## Protein OPG165 (OPG165) in Vaccinia virus

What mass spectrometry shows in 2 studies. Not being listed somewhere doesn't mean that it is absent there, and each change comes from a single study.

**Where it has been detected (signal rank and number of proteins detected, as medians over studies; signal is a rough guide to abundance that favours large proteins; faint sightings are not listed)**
- HFFF-TERT fibroblasts (Homo sapiens with Vaccinia virus): no. 4300 of 8100 (1 study)

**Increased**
- vaccinia virus 4 h vs 18 h mock, in human HFFF-TERT fibroblasts: 7.6-fold (n=3)
- vaccinia virus 6 h vs 18 h mock, in human HFFF-TERT fibroblasts: 12-fold (n=3)
- vaccinia virus 8 h vs 18 h mock, in human HFFF-TERT fibroblasts: 11-fold (n=3)
- vaccinia virus 12 h vs 18 h mock, in human HFFF-TERT fibroblasts: 8.4-fold (n=3); this study has 3 more such comparisons
- vvDD-IL15 vaccinia virus infection vs mock, in human PANC-1 pancreatic carcinoma cells: 4.3-fold (n=4)
- vvDD-IL2 vaccinia virus infection vs mock, in human PANC-1 pancreatic carcinoma cells: 3.3-fold (n=4)